## Escherichia coli K-12 membrane vesicles, sucrose gradient fraction 8 (outer membrane region) (rows 1–219 of 1972)

Escherichia coli K-12 MG1655 membranes from exponential growth in LB were separated on a sucrose density gradient, where the denser outer membrane bands below the inner membrane. Fractions were collected from the top; this eighth fraction lies in the outer membrane region.

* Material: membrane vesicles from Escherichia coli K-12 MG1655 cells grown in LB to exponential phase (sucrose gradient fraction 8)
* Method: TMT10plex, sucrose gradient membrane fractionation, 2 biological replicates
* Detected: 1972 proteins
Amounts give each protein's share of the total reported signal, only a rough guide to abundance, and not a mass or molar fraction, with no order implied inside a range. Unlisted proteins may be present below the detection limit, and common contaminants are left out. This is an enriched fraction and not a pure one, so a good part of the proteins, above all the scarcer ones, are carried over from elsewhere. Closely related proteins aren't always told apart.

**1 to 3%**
* bamA – Outer membrane protein assembly factor BamA | annotated in: cell outer membrane
* lpp – Major outer membrane lipoprotein Lpp | annotated in: cell outer membrane and secreted
* ompA – Outer membrane protein A | annotated in: cell outer membrane
* ompC – Outer membrane porin C | annotated in: cell outer membrane
* ompF – Outer membrane porin F | annotated in: cell outer membrane
* ompT – Protease 7 | annotated in: cell outer membrane
* tufA – Elongation factor Tu 1 | annotated in: cytoplasm and cell inner membrane

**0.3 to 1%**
* atpA – ATP synthase subunit alpha | annotated in: cell inner membrane
* bamB – Outer membrane protein assembly factor BamB | annotated in: cell outer membrane
* bamC – Outer membrane protein assembly factor BamC | annotated in: cell outer membrane
* bamD – Outer membrane protein assembly factor BamD | annotated in: cell outer membrane
* btuB – Vitamin B12 transporter BtuB | annotated in: cell outer membrane
* clpB – Chaperone protein ClpB | annotated in: cytoplasm
* fadL – Long-chain fatty acid transport protein | annotated in: cell outer membrane
* fecA – Fe(3+) dicitrate transport protein FecA | annotated in: cell outer membrane
* fhuA – Ferrichrome outer membrane transporter/phage receptor | annotated in: cell outer membrane
* ftsH – ATP-dependent zinc metalloprotease FtsH | annotated in: cell inner membrane
* glyS – Glycine--tRNA ligase beta subunit | annotated in: cytoplasm
* gyrB – DNA gyrase subunit B | annotated in: cytoplasm
* infB – Translation initiation factor IF-2 | annotated in: cytoplasm
* kbp – Potassium binding protein Kbp | annotated in: cytoplasm
* lpoA – Penicillin-binding protein activator LpoA | annotated in: cell outer membrane
* lptD – LPS-assembly protein LptD | annotated in: cell outer membrane
* mukB – Chromosome partition protein MukB | annotated in: cytoplasm and nucleoid
* ompX – Outer membrane protein X | annotated in: cell outer membrane
* pal – Peptidoglycan-associated lipoprotein | annotated in: cell outer membrane
* rapA – RNA polymerase-associated protein RapA
* rplE – Large ribosomal subunit protein uL5
* rpoB – DNA-directed RNA polymerase subunit beta
* rpoC – DNA-directed RNA polymerase subunit beta'
* rpsA – Small ribosomal subunit protein bS1 | annotated in: cytoplasm
* rpsB – Small ribosomal subunit protein uS2
* rpsC – Small ribosomal subunit protein uS3
* slyB – Outer membrane lipoprotein SlyB | annotated in: cell outer membrane
* tnaA – Tryptophanase | annotated in: cytoplasm
* tolC – Outer membrane protein TolC | annotated in: cell outer membrane
* tsx – Nucleoside-specific channel-forming protein Tsx | annotated in: cell outer membrane

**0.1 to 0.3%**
* accC – Biotin carboxylase
* aceA – Isocitrate lyase
* acnB – Aconitate hydratase B
* acrA – Multidrug efflux pump subunit AcrA | annotated in: cell inner membrane
* acrB – Multidrug efflux pump subunit AcrB | annotated in: cell inner membrane
* adhE – Bifunctional aldehyde-alcohol dehydrogenase AdhE
* alaA – Glutamate-pyruvate aminotransferase AlaA | annotated in: cytoplasm
* alaS – Alanine--tRNA ligase | annotated in: cytoplasm
* asnS – Asparagine--tRNA ligase | annotated in: cytoplasm
* atpF – ATP synthase subunit b | annotated in: cell inner membrane
* borD – Prophage lipoprotein Bor homolog | annotated in: cell membrane
* cirA – Colicin I receptor | annotated in: cell outer membrane
* clpA – ATP-dependent Clp protease ATP-binding subunit ClpA
* clpX – ATP-dependent Clp protease ATP-binding subunit ClpX
* crp – DNA-binding transcriptional dual regulator CRP
* cydA – Cytochrome bd-I ubiquinol oxidase subunit 1 | annotated in: cell inner membrane
* cyoA – Cytochrome bo(3) ubiquinol oxidase subunit 2 | annotated in: cell inner membrane
* dacA – D-alanyl-D-alanine carboxypeptidase DacA | annotated in: cell inner membrane
* dacC – D-alanyl-D-alanine carboxypeptidase DacC | annotated in: cell inner membrane
* damX – Cell division protein DamX | annotated in: cell inner membrane
* deaD – ATP-dependent RNA helicase DeaD | annotated in: cytoplasm
* degP – Periplasmic serine endoprotease DegP | annotated in: cell inner membrane
* der – GTPase Der
* dmsA – Dimethyl sulfoxide reductase DmsA | annotated in: cell membrane
* dnaA – Chromosomal replication initiator protein DnaA | annotated in: cytoplasm and nucleoid
* dnaK – Chaperone protein DnaK | annotated in: cytoplasm and cell inner membrane
* dolP – Outer membrane lipoprotein DolP | annotated in: cell outer membrane
* dps – DNA protection during starvation protein | annotated in: cytoplasm and nucleoid
* eno – Enolase | annotated in: cytoplasm and cytoskeleton
* eptC – Phosphoethanolamine transferase EptC | annotated in: cell inner membrane
* ettA – Energy-dependent translational throttle protein EttA | annotated in: cytoplasm
* fdnG – Formate dehydrogenase, nitrate-inducible, major subunit | annotated in: periplasm
* fdoG – Formate dehydrogenase-O major subunit | annotated in: periplasm
* ffh – Signal recognition particle protein | annotated in: cytoplasm
* fiu – Catecholate siderophore receptor Fiu | annotated in: cell outer membrane
* frdA – Fumarate reductase flavoprotein subunit | annotated in: cell inner membrane
* fruA – PTS system fructose-specific EIIB'BC component | annotated in: cell inner membrane
* fruK – 1-phosphofructokinase
* ftsK – DNA translocase FtsK | annotated in: cell inner membrane
* ftsY – Signal recognition particle receptor FtsY | annotated in: cell inner membrane and cytoplasm
* ftsZ – Cell division protein FtsZ | annotated in: cytoplasm
* fusA – Elongation factor G | annotated in: cytoplasm
* galU – UTP--glucose-1-phosphate uridylyltransferase
* gatY – D-tagatose-1,6-bisphosphate aldolase subunit GatY
* gatZ – D-tagatose-1,6-bisphosphate aldolase subunit GatZ
* gcd – Quinoprotein glucose dehydrogenase | annotated in: cell inner membrane
* glpA – Anaerobic glycerol-3-phosphate dehydrogenase subunit A | annotated in: cell inner membrane
* glpD – Aerobic glycerol-3-phosphate dehydrogenase | annotated in: cytoplasm
* glpK – Glycerol kinase
* glyQ – Glycine--tRNA ligase alpha subunit | annotated in: cytoplasm
* gpmI – 2,3-bisphosphoglycerate-independent phosphoglycerate mutase
* groEL – Chaperonin GroEL | annotated in: cytoplasm
* hflC – Modulator of FtsH protease HflC | annotated in: cell inner membrane
* hflK – Modulator of FtsH protease HflK | annotated in: cell inner membrane
* hldE – Bifunctional protein HldE
* hslU – ATP-dependent protease ATPase subunit HslU | annotated in: cytoplasm
* htpG – Chaperone protein HtpG | annotated in: cytoplasm and cell inner membrane
* icd – Isocitrate dehydrogenase [NADP]
* iscS – Cysteine desulfurase IscS | annotated in: cytoplasm
* lamB – Maltoporin | annotated in: cell outer membrane
* lepA – Elongation factor 4 | annotated in: cell inner membrane
* lolB – Outer-membrane lipoprotein LolB | annotated in: cell outer membrane
* lon – Lon protease | annotated in: cytoplasm
* lptE – LPS-assembly lipoprotein LptE | annotated in: cell outer membrane
* lysS – Lysine--tRNA ligase | annotated in: cytoplasm
* malK – Maltose/maltodextrin import ATP-binding protein MalK | annotated in: cell inner membrane
* manX – PTS system mannose-specific EIIAB component | annotated in: cytoplasm and cell inner membrane
* mdoB – Phosphoglycerol transferase I | annotated in: cell inner membrane
* mdoH – Glucans biosynthesis glucosyltransferase H | annotated in: cell inner membrane
* metG – Methionine--tRNA ligase | annotated in: cytoplasm
* metK – S-adenosylmethionine synthase | annotated in: cytoplasm
* mfd – Transcription-repair-coupling factor | annotated in: cytoplasm
* mglA – Galactose/methyl galactoside import ATP-binding protein MglA | annotated in: cell inner membrane
* mgtA – Magnesium-transporting ATPase, P-type 1 | annotated in: cell inner membrane
* minD – Septum site-determining protein MinD | annotated in: cell inner membrane
* mipA – MltA-interacting protein | annotated in: cell outer membrane
* mlaA – Intermembrane phospholipid transport system lipoprotein MlaA | annotated in: cell outer membrane
* mltA – Membrane-bound lytic murein transglycosylase A | annotated in: cell outer membrane
* mrcA – Penicillin-binding protein 1A | annotated in: cell inner membrane
* mrcB – Penicillin-binding protein 1B | annotated in: cell inner membrane
* mrdA – Peptidoglycan D,D-transpeptidase MrdA | annotated in: cell inner membrane
* mreB – Cell shape-determining protein MreB | annotated in: cytoplasm
* msbA – ATP-dependent lipid A-core flippase | annotated in: cell inner membrane
* mscK – Mechanosensitive channel MscK | annotated in: cell inner membrane
* nanC – N-acetylneuraminic acid outer membrane channel protein NanC | annotated in: cell outer membrane
* narG – Respiratory nitrate reductase 1 alpha chain | annotated in: cell membrane
* narH – Respiratory nitrate reductase 1 beta chain | annotated in: cell membrane
* ndh – Type II NADH:quinone oxidoreductase | annotated in: cell inner membrane
* nfrA – Bacteriophage adsorption protein A | annotated in: cell outer membrane
* nirB – Nitrite reductase (NADH) large subunit
* nrdA – Ribonucleoside-diphosphate reductase 1 subunit alpha
* nrdB – Ribonucleoside-diphosphate reductase 1 subunit beta
* nuoC – NADH-quinone oxidoreductase subunit C/D | annotated in: cytoplasm and cell inner membrane
* nuoG – NADH-quinone oxidoreductase subunit G | annotated in: cytoplasm and cell inner membrane
* nuoI – NADH-quinone oxidoreductase subunit I | annotated in: cell inner membrane
* nusG – Transcription termination/antitermination protein NusG
* oppD – Oligopeptide transport ATP-binding protein OppD | annotated in: cell inner membrane
* oppF – Oligopeptide transport ATP-binding protein OppF | annotated in: cell inner membrane
* osmE – Osmotically-inducible putative lipoprotein OsmE | annotated in: cell inner membrane
* parE – DNA topoisomerase 4 subunit B
* pflB – Formate acetyltransferase 1 | annotated in: cytoplasm
* plsB – Glycerol-3-phosphate acyltransferase | annotated in: cell inner membrane
* pnp – Polyribonucleotide nucleotidyltransferase | annotated in: cytoplasm
* potA – Spermidine/putrescine import ATP-binding protein PotA | annotated in: cell inner membrane
* ppiD – Periplasmic chaperone PpiD | annotated in: cell inner membrane
* pqiB – Intermembrane transport protein PqiB | annotated in: cell inner membrane
* pqqU – Pyrroloquinoline quinone transporter | annotated in: cell outer membrane
* prc – Tail-specific protease | annotated in: cell inner membrane
* proB – Glutamate 5-kinase | annotated in: cytoplasm
* proS – Proline--tRNA ligase | annotated in: cytoplasm
* pta – Phosphate acetyltransferase | annotated in: cytoplasm
* ptsG – PTS system glucose-specific EIICB component | annotated in: cell inner membrane
* ptsI – Phosphoenolpyruvate-protein phosphotransferase | annotated in: cytoplasm
* ptsP – Phosphoenolpyruvate-dependent phosphotransferase system | annotated in: cytoplasm
* purA – Adenylosuccinate synthetase | annotated in: cytoplasm
* purB – Adenylosuccinate lyase
* putA – Bifunctional protein PutA
* pyrG – CTP synthase | annotated in: cytoplasm
* rbsA – Ribose import ATP-binding protein RbsA | annotated in: cell inner membrane
* rcsB – Transcriptional regulatory protein RcsB
* rcsF – Outer membrane lipoprotein RcsF | annotated in: cell outer membrane
* recA – Protein RecA | annotated in: cytoplasm
* rhlB – ATP-dependent RNA helicase RhlB | annotated in: cytoplasm
* rho – Transcription termination factor Rho
* rne – Ribonuclease E | annotated in: cytoplasm and cell inner membrane
* rplA – Large ribosomal subunit protein uL1
* rplB – Large ribosomal subunit protein uL2
* rplC – Large ribosomal subunit protein uL3
* rplD – Large ribosomal subunit protein uL4
* rplF – Large ribosomal subunit protein uL6
* rplI – Large ribosomal subunit protein bL9
* rplJ – Large ribosomal subunit protein uL10
* rplK – Large ribosomal subunit protein uL11
* rplM – Large ribosomal subunit protein uL13
* rplO – Large ribosomal subunit protein uL15
* rplT – Large ribosomal subunit protein bL20
* rplV – Large ribosomal subunit protein uL22
* rpmB – Large ribosomal subunit protein bL28
* rpmC – Large ribosomal subunit protein uL29
* rpoD – RNA polymerase sigma factor RpoD | annotated in: cytoplasm
* rpsD – Small ribosomal subunit protein uS4
* rpsE – Small ribosomal subunit protein uS5
* rpsG – Small ribosomal subunit protein uS7
* rpsH – Small ribosomal subunit protein uS8
* rpsI – Small ribosomal subunit protein uS9
* rpsJ – Small ribosomal subunit protein uS10
* rpsM – Small ribosomal subunit protein uS13
* sdaB – L-serine dehydratase 2
* sdaC – Serine transporter SdaC | annotated in: cell inner membrane
* sdhA – Succinate dehydrogenase flavoprotein subunit | annotated in: cell inner membrane
* secA – Protein translocase subunit SecA | annotated in: cell inner membrane and cytoplasm
* secD – Protein translocase subunit SecD | annotated in: cell inner membrane
* skp – Chaperone protein Skp | annotated in: periplasm
* speA – Biosynthetic arginine decarboxylase | annotated in: periplasm
* sppA – Protease 4 | annotated in: cell inner membrane
* sthA – Soluble pyridine nucleotide transhydrogenase | annotated in: cytoplasm
* suhB – Nus factor SuhB | annotated in: cytoplasm
* tamA – Translocation and assembly module subunit TamA | annotated in: cell outer membrane
* tamB – Translocation and assembly module subunit TamB | annotated in: cell inner membrane
* tdcB – L-threonine dehydratase catabolic TdcB
* thrA – Bifunctional aspartokinase/homoserine dehydrogenase 1
* thrS – Threonine--tRNA ligase | annotated in: cytoplasm
* tig – Trigger factor | annotated in: cytoplasm
* tmaR – Pole-localizer protein TmaR | annotated in: cytoplasm
* tsf – Elongation factor Ts | annotated in: cytoplasm
* TYPA – GTP-binding protein TypA/BipA
* uup – ATP-binding protein Uup | annotated in: cytoplasm
* wbbI – Beta-1,6-galactofuranosyltransferase WbbI | annotated in: cytoplasm
* wzzB – Chain length determinant protein | annotated in: cell inner membrane
* yadG – Uncharacterized ABC transporter ATP-binding protein YadG
* yaiW – Uncharacterized protein YaiW
* yajG – Uncharacterized lipoprotein YajG | annotated in: cell membrane
* ybhC – Putative acyl-CoA thioester hydrolase YbhC | annotated in: cell outer membrane
* ybiT – Probable ATP-binding protein YbiT
* ydcL – Uncharacterized lipoprotein YdcL | annotated in: cell membrane
* ydgA – Protein YdgA | annotated in: cell inner membrane
* ydgH – Protein YdgH
* yedD – Uncharacterized lipoprotein YedD | annotated in: cell membrane
* yfhM – Alpha-2-macroglobulin | annotated in: cell inner membrane
* yhgF – Protein YhgF
* yidC – Membrane protein insertase YidC | annotated in: cell inner membrane
* zwf – Glucose-6-phosphate 1-dehydrogenase

The abundant Braun lipoprotein Lpp ranks first, followed by OmpA, the porins OmpC and OmpF, BamA and OmpT. Several outer membrane lipoproteins, including SlyB, BamC, BamD, LptE, DolP and LpoA, rank high as well. Inner membrane proteins such as ATP synthase and FtsH fall lower, while some cytoplasmic proteins like EF-Tu, ClpB and tryptophanase likely sediment as large complexes or aggregates.